# Drosophila melanogaster lic (Licorne)

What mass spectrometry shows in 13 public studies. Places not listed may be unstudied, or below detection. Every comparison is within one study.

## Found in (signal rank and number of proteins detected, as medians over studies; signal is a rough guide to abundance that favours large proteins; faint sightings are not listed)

- S2R+ cells	#1200 of 4200 (1 study)
- larva	#1700 of 5100 (2 studies, 1300 to 2000)
- prepupa	#2000 of 6900 (1 study)
- embryo	#1000 of 1600 (1 study)
- whole body	#2100 of 4900 (2 studies, 1900 to 2300)
- head	#2300 of 5300 (3 studies, 1800 to 2300)
- testis	#3900 of 5700 (1 study)

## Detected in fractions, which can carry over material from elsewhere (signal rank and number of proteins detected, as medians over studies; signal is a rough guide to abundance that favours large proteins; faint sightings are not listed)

- S2 cells, lipid droplets	#400 of 4100 (1 study)
- L2-4 cells, cytoplasm	#850 of 3300 (1 study)

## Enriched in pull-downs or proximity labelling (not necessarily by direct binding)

- oligo-dT polyA+ RNA pull-downs from Drosophila S2 cells | formaldehyde crosslinked vs non-crosslinked | 14x (n=3)

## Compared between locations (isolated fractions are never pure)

- Drosophila melanogaster | jump muscle vs flight muscle | 1.4x higher (n=2)